## Metabolites identified by LC-MS/MS in pooled tissues of Chinese wolfberry (Lycium chinense)

Several tissues of Chinese wolfberry, a shrub of the nightshade family (Solanaceae) whose fruit and root bark are used in food and traditional medicine, were combined and profiled by liquid chromatography with tandem mass spectrometry. Compounds were named by matching fragment spectra to reference libraries. The list records which metabolites were detected, not how much of each is present, and it does not say which tissue each came from.

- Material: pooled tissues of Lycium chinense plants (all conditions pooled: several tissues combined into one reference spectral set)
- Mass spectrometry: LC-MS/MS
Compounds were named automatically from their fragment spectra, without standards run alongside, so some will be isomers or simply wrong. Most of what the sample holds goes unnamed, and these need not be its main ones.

2-Isopropylmalic acid; 3-O-Feruloylquinic acid; 4-Oxododecanedioic acid; 5'-Methylthioadenosine; Adenine; Asparaginyl-phenylalanine; Azelaic acid; Caffeoylputrescine.
Choline; Citric acid; Coumaroylagmatine; Cryptochlorogenic acid; Dihydroactinidiolide; Dihydrokaempferol; Feruloylputrescine; Feruloyltyramine.
FMN; Glutamine; Guanine; Guanosine; Histamine; Jasmonic acid; Loliolide; Met-Phe.
N-Acetylphenylalanine; N-Acetyltryptophan; N6-Threonylcarbamoyladenosine; Phenylalanine; Phosphocholine; Pinoresinol; Quinic acid; Riboflavin.
Sebacic acid; Spermidine; Suberic acid; Thr-Phe; Trp-Phe; Tryptophan; Tyrosine; Valylphenylalanine.

Hydroxycinnamic acid amides stand out: caffeoyl- and feruloylputrescine, coumaroylagmatine and feruloyltyramine are phenolic conjugates of polyamines and tyramine that are typical of Solanaceae and of Lycium in particular. Chlorogenic acid-type esters (3-O-feruloylquinic and cryptochlorogenic acid) and the carotenoid breakdown products loliolide and dihydroactinidiolide are also present. Because the tissues were pooled, the list cannot be tied to fruit, leaf or root.